Anoctamin (ANO10), Sus scrofa

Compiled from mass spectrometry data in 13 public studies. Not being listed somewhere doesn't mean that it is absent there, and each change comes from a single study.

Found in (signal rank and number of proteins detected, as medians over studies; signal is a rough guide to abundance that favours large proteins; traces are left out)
- anterior pituitary cells | rank 1300 of 6400 (1 study)
- cecum | rank 1100 of 3500 (1 study)
- stomach pylorus | rank 1100 of 3000 (1 study)
- distal colon | rank 1200 of 3200 (1 study)
- stomach fundus | rank 1100 of 2400 (1 study)
- endometrium | rank 2000 of 5100 (1 study)
- left atrium | rank 2100 of 5200 (1 study)
- proximal colon | rank 1900 of 3500 (1 study)
- pituitary gland | rank 2600 of 6400 (1 study)
- lung | rank 2200 of 4600 (1 study)
- right atrium | rank 2500 of 5200 (1 study)
- pancreatic ductal organoids | rank 3600 of 8300 (1 study)
- pancreas | rank 3300 of 6500 (2 studies, 2600 to 3900)
- caudate nucleus | rank 2900 of 5100 (1 study)
- lung | rank 3300 of 6100 (1 study)
- right ventricle | rank 3100 of 5000 (1 study)
- left ventricle | rank 3500 of 5000 (1 study)
- liver | rank 3700 of 5600 (1 study)

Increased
- 6 months vs 0 months old, small-body Lijiang pigs — longissimus dorsi muscle of small-body Lijiang pigs — 2.1-fold (n=3)

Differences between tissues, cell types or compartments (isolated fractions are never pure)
- left atrium vs left ventricle — heart tissue biopsies of pigs — 3.8-fold higher (n=3)